Proteins of the brain membrane fraction from aged male mice carrying human APOE3 [1-212 of 3611]

Mice in which the mouse Apoe gene was replaced by a human APOE allele were aged to 18 months. APOE3 is the common human isoform with average Alzheimer's disease risk and serves as the reference genotype. After perfusion with saline to remove blood, one brain hemisphere was homogenized and split by centrifugation into a soluble cytosolic fraction and a pelleted membrane fraction, and this page covers the membrane fraction. The mice had been given heavy water so that protein turnover could also be measured, and abundance was taken from the earliest labelling time points.

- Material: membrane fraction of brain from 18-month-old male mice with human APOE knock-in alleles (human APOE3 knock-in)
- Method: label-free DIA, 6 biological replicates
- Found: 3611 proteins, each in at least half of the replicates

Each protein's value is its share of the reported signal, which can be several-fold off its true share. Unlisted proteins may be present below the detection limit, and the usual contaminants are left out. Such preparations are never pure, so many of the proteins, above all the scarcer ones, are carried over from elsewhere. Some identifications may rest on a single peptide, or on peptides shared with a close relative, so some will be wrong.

- Plp1	28000 ppm, usual location: cell membrane and myelin membrane
- Mbp	28000 ppm, usual location: myelin membrane and cytoplasm
- H4c1	22000 ppm, usual location: nucleus and chromosome
- Atp1a3	20000 ppm, usual location: cell membrane
- Tubb3	18000 ppm, usual location: cytoplasm and cytoskeleton
- Tuba3a	17000 ppm, usual location: cytoplasm and cytoskeleton
- Tubb6	15000 ppm, usual location: cytoplasm and cytoskeleton
- Tubb4a	12000 ppm, usual location: cytoplasm and cytoskeleton
- Atp5f1b	11000 ppm, usual location: mitochondrion
- Atp5f1a	10000 ppm, usual location: mitochondrion and cell membrane
- Tuba1c	9300 ppm, usual location: cytoplasm and cytoskeleton
- H2ac20	8400 ppm, found in 3 of 6, usual location: nucleus and chromosome
- H2bc7	8100 ppm, usual location: nucleus and chromosome
- Actbl2	8000 ppm, usual location: cytoplasm and cytoskeleton
- Camk2a	7900 ppm, usual location: cytoplasm and synapse
- Gnao1	7300 ppm, usual location: cell membrane and membrane
- Atp1b1	7300 ppm, usual location: cell membrane and apical cell membrane
- Slc25a4	7200 ppm, usual location: mitochondrion and membrane
- Atp1a2	7200 ppm, usual location: membrane and cell membrane
- Slc25a3	6800 ppm, usual location: mitochondrion
- Actb	6700 ppm, found in 3 of 6, usual location: cytoplasm and cytoskeleton
- Actg1	6500 ppm, found in 3 of 6, usual location: cytoplasm and cytoskeleton
- Tubb5	6300 ppm, usual location: cytoplasm and cytoskeleton
- Mtco2	6100 ppm, usual location: mitochondrion
- H2bc26	5900 ppm, found in 3 of 6, usual location: nucleus and chromosome
- Rab3a	5500 ppm, usual location: cytoplasm and cytosol
- Cnp	5200 ppm, usual location: membrane and melanosome
- Gapdh	5100 ppm, usual location: cytoplasm and cytosol
- Atp1a1	5000 ppm, usual location: cell membrane and basolateral cell membrane
- Mdh2	4800 ppm, usual location: mitochondrion
- Slc1a2	4700 ppm, usual location: cell membrane
- H2ac4	4600 ppm, usual location: nucleus and chromosome
- Tuba4a	4600 ppm, usual location: cytoplasm and cytoskeleton
- Slc25a5	4500 ppm, usual location: mitochondrion and membrane
- Stxbp1	4400 ppm, usual location: cytoplasm and cytosol
- Vdac1	4300 ppm, usual location: mitochondrion and cell membrane
- H1-4	4300 ppm, usual location: nucleus and chromosome
- Hspa8	4200 ppm, usual location: cytoplasm and melanosome
- Mog	4100 ppm, usual location: membrane
- Atp5po	3800 ppm, usual location: mitochondrion
- Thy1	3800 ppm, usual location: cell membrane
- Syn1	3700 ppm, usual location: synapse and Golgi
- Rps27a	3600 ppm, usual location: cytoplasm and nucleus
- Tubb2a	3600 ppm, usual location: cytoplasm and cytoskeleton
- Ywhae	3600 ppm, usual location: nucleus and cytoplasm
- Nefl	3600 ppm, usual location: cell projection and axon
- Dnm1	3200 ppm, usual location: cell membrane and membrane
- Aldoa	3100 ppm, usual location: cytoplasm and myofibril
- Nefm	3100 ppm, usual location: cytoplasm and cytoskeleton
- Vdac3	3000 ppm, usual location: mitochondrion and membrane
- Ckb	2900 ppm, usual location: cytoplasm and cytosol
- Cox5a	2900 ppm, usual location: mitochondrion
- Syp	2800 ppm, usual location: cytoplasmic vesicle and secretory vesicle
- Slc1a3	2700 ppm, usual location: cell membrane
- Cs	2700 ppm, usual location: mitochondrion
- Hbb-b1	2700 ppm
- Calm1	2700 ppm, usual location: cytoplasm and cytoskeleton
- Ndufa4	2600 ppm, usual location: mitochondrion
- Stx1b	2600 ppm, usual location: membrane
- Syt1	2600 ppm, usual location: cytoplasmic vesicle and secretory vesicle membrane
- Got2	2600 ppm, usual location: mitochondrion and cell membrane
- Ina	2600 ppm
- Dpysl2	2600 ppm, usual location: cytoplasm and cytosol
- Tuba8	2500 ppm, usual location: cytoplasm and cytoskeleton
- Atp5mf	2500 ppm, usual location: mitochondrion
- Cox4i1	2500 ppm, usual location: mitochondrion
- Cox5b	2400 ppm, usual location: mitochondrion
- Cltc	2400 ppm, usual location: cytoplasmic vesicle membrane and membrane
- Vdac2	2400 ppm, usual location: mitochondrion and membrane
- Aco2	2300 ppm, usual location: mitochondrion
- Syngr1	2200 ppm, usual location: cytoplasmic vesicle and secretory vesicle
- Mdh1	2200 ppm, usual location: cytoplasm and cytosol
- Sptan1	2100 ppm, usual location: cytoplasm and cytoskeleton
- Ppia	2100 ppm, usual location: cytoplasm and secreted
- Gpm6a	2100 ppm, usual location: cell membrane and cell projection
- Atp6v1b2	2100 ppm, usual location: apical cell membrane and melanosome
- Basp1	2100 ppm, usual location: cell membrane and cell projection
- Cntn1	2100 ppm, usual location: cell membrane
- Nsf	2000 ppm, usual location: cytoplasm
- Cyc1	2000 ppm, usual location: mitochondrion
- Hk1	2000 ppm, usual location: mitochondrion and cytoplasm
- Atp5pd	1900 ppm, usual location: mitochondrion
- Uqcrc1	1900 ppm, usual location: mitochondrion
- Syngr3	1900 ppm, usual location: cytoplasmic vesicle and secretory vesicle
- Hspe1	1900 ppm, usual location: mitochondrion
- Pdha1	1800 ppm, usual location: mitochondrion
- Syn2	1800 ppm, usual location: synapse
- Atp5mg	1800 ppm, usual location: mitochondrion
- Pkm	1800 ppm, usual location: cytoplasm and nucleus
- Napb	1800 ppm, usual location: membrane
- Tubb4b	1700 ppm, usual location: cytoplasm and cytoskeleton
- H1-3	1700 ppm, usual location: nucleus and chromosome
- Uqcrc2	1700 ppm, usual location: mitochondrion
- Hspa1l	1700 ppm
- Ckmt1	1700 ppm, usual location: mitochondrion
- Slc6a11	1700 ppm, usual location: cell membrane
- Atp6v1a	1700 ppm, usual location: cytoplasm and cytosol
- Snap25	1600 ppm, usual location: cytoplasm and perinuclear region
- Ndufs1	1600 ppm, usual location: mitochondrion
- Gnb1	1600 ppm
- Rtn3	1600 ppm, usual location: endoplasmic reticulum and Golgi
- Atp5pb	1600 ppm, usual location: mitochondrion
- Rac1	1600 ppm, usual location: cell membrane and melanosome
- Atp4a	1600 ppm, usual location: apical cell membrane
- Hsp90ab1	1500 ppm, usual location: cytoplasm and melanosome
- Septin7	1500 ppm, usual location: cytoplasm and chromosome
- Ywhaz	1500 ppm, usual location: cytoplasm and melanosome
- Idh3a	1500 ppm, usual location: mitochondrion
- Hk2	1500 ppm, usual location: mitochondrion and cytoplasm
- Atp6v0a1	1500 ppm, usual location: cytoplasmic vesicle and clathrin-coated vesicle membrane
- Hspd1	1500 ppm, usual location: mitochondrion
- Gnai1	1500 ppm, usual location: nucleus and cytoplasm
- Pdhb	1500 ppm, usual location: mitochondrion
- Ndufv2	1500 ppm, usual location: mitochondrion
- Cox6b1	1500 ppm, usual location: mitochondrion
- Nptn	1500 ppm, usual location: cell membrane and postsynaptic density
- Hnrnpa2b1	1400 ppm, usual location: nucleus and nucleoplasm
- Eef1a1	1400 ppm, usual location: cytoplasm and nucleus
- Immt	1400 ppm, usual location: mitochondrion
- Gpm6b	1400 ppm, usual location: membrane and cell membrane
- Sptbn1	1400 ppm, usual location: cytoplasm and cytoskeleton
- Uqcrb	1400 ppm, usual location: mitochondrion
- Ap2m1	1400 ppm, usual location: cell membrane and membrane
- Ncam1	1400 ppm, usual location: cell membrane
- Prdx5	1400 ppm, usual location: mitochondrion and cytoplasm
- Atp1b2	1400 ppm, usual location: cell membrane
- Atp5f1c	1400 ppm, usual location: mitochondrion
- Slc25a12	1300 ppm, usual location: mitochondrion
- Mag	1300 ppm, usual location: cell membrane and membrane raft
- Atp6v0d1	1300 ppm, usual location: membrane and lysosome
- Atp6v1e1	1300 ppm, usual location: apical cell membrane and cytoplasmic vesicle
- Slc25a11	1300 ppm, usual location: mitochondrion
- Dlst	1300 ppm, usual location: mitochondrion and nucleus
- Sod2	1300 ppm, usual location: mitochondrion
- Glud1	1200 ppm, usual location: mitochondrion and endoplasmic reticulum
- Mapt	1200 ppm, usual location: cytoplasm and cytosol
- Gfap	1200 ppm, usual location: cytoplasm
- Ywhag	1200 ppm, usual location: cytoplasm and cytosol
- Gnai2	1200 ppm, usual location: cytoplasm and cytoskeleton
- Ap2a1	1200 ppm, usual location: cell membrane and membrane
- Gnb2	1200 ppm, usual location: cytoplasm and perinuclear region
- Cse1l	1200 ppm, usual location: cytoplasm and nucleus
- Ndufa10	1200 ppm, usual location: mitochondrion
- Syt5	1200 ppm, usual location: cytoplasmic vesicle and secretory vesicle
- Ldhb	1200 ppm, usual location: cytoplasm and mitochondrion
- Pgam1	1100 ppm
- Slc6a1	1100 ppm, usual location: cell membrane and presynapse
- Dld	1100 ppm, usual location: mitochondrion and nucleus
- Sfxn3	1100 ppm, usual location: mitochondrion
- Dpysl4	1100 ppm, usual location: cytoplasm
- Atp2b2	1100 ppm, usual location: cell membrane and apical cell membrane
- Glul	1100 ppm, usual location: cytoplasm and cytosol
- Map6	1100 ppm, usual location: cytoplasm and cytoskeleton
- Sdhb	1100 ppm, usual location: mitochondrion
- Ndufa13	1100 ppm, usual location: mitochondrion and nucleus
- Slc17a7	1100 ppm, usual location: cytoplasmic vesicle and secretory vesicle
- Ndufb10	1100 ppm, usual location: mitochondrion
- Eef1a2	1100 ppm, usual location: endoplasmic reticulum
- Tppp	1100 ppm, usual location: Golgi and cytoplasm
- Vamp2	1000 ppm, usual location: cytoplasmic vesicle and secretory vesicle
- Sdha	1000 ppm, usual location: mitochondrion
- Eno1	1000 ppm, usual location: cytoplasm and cell membrane
- Cadm3	1000 ppm, usual location: cell membrane and cell junction
- Camk2b	1000 ppm, usual location: cytoplasm and cytoskeleton
- H3-5	1000 ppm, usual location: nucleus and chromosome
- Hnrnpa3	1000 ppm, usual location: nucleus
- Sirt2	1000 ppm, usual location: nucleus and cytoplasm
- Dlat	1000 ppm, usual location: mitochondrion
- Septin4	1000 ppm, usual location: cytoplasm and cell projection
- Dnm3	1000 ppm, usual location: cytoplasm and cytoskeleton
- Vim	1000 ppm, usual location: cytoplasm and cytoskeleton
- Ndufs3	1000 ppm, usual location: mitochondrion
- Uqcrfs1	990 ppm, usual location: mitochondrion
- Abat	990 ppm, usual location: mitochondrion
- Pebp1	980 ppm, usual location: cytoplasm
- Cd47	980 ppm, usual location: cell membrane
- Rab10	980 ppm, usual location: cytoplasmic vesicle membrane and Golgi
- Ndufa9	970 ppm, usual location: mitochondrion
- Vsnl1	970 ppm
- Hba	940 ppm
- Ntm	940 ppm, usual location: cell membrane
- Ndufc2	930 ppm, usual location: mitochondrion
- Ppp3ca	930 ppm, usual location: cytoplasm and cell membrane
- Fh	930 ppm, usual location: mitochondrion and cytoplasm
- Macroh2a1	920 ppm, usual location: nucleus and chromosome
- Omg	920 ppm, usual location: cell membrane
- Ndufa8	900 ppm, usual location: mitochondrion
- Slc3a2	900 ppm, usual location: apical cell membrane and cell membrane
- Sh3gl2	900 ppm, usual location: cytoplasm and membrane
- Atp2b1	890 ppm, usual location: cell membrane and basolateral cell membrane
- Rtn1	870 ppm, usual location: endoplasmic reticulum and Golgi
- Tpm3	860 ppm, usual location: cytoplasm and cytoskeleton
- Bdh1	860 ppm, usual location: mitochondrion
- Eno2	850 ppm, usual location: cytoplasm and cell membrane
- Got1	840 ppm, usual location: cytoplasm
- Hnrnpc	840 ppm, usual location: nucleus
- Rab1a	840 ppm, usual location: Golgi and endoplasmic reticulum
- Rtn4	840 ppm, usual location: endoplasmic reticulum and cell membrane
- Mal2	840 ppm, usual location: cell membrane and apical cell membrane
- Phb1	830 ppm, usual location: mitochondrion and nucleus
- Atp6v0c	820 ppm, usual location: cytoplasmic vesicle and clathrin-coated vesicle membrane
- Nefh	820 ppm, usual location: cytoplasm and cytoskeleton
- Ndufs7	820 ppm, usual location: mitochondrion
- Capza2	820 ppm
- Nme1	810 ppm, usual location: cytoplasm and nucleus
- Ank2	810 ppm, usual location: cytoplasm and cytoskeleton
- Ogdh	800 ppm, usual location: mitochondrion and nucleus
- H1-0	800 ppm, usual location: nucleus and chromosome
- Ndufb5	800 ppm, usual location: mitochondrion
- Slc12a5	790 ppm, usual location: cell membrane and cell projection
- Hpca	770 ppm, usual location: cytoplasm and cytosol
- Aldoc	770 ppm

Myelin proteins (Plp1, Mbp, Mog, Cnp) and sodium/potassium-ATPase subunits rank near the top, alongside mitochondrial ATP synthase and ADP/ATP translocases, as expected for a crude brain membrane pellet. Core and linker histones are also abundant, showing that nuclei sediment with the membranes in this preparation.